Phosphoserine phosphatase (SCO1808) in Streptomyces coelicolor

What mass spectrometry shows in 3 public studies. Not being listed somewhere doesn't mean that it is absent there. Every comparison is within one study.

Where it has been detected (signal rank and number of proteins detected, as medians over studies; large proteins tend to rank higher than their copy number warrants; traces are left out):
- cultured cells: #1100 of 1800 (3 studies, 520 to 1200)

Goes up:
- strain 2H1I vs wild type [Streptomyces coelicolor colonies grown on SFM agar]: 1.5-fold (n=3)
- strain 9H1A vs wild type [Streptomyces coelicolor colonies grown on SFM agar]: 1.8-fold (n=3)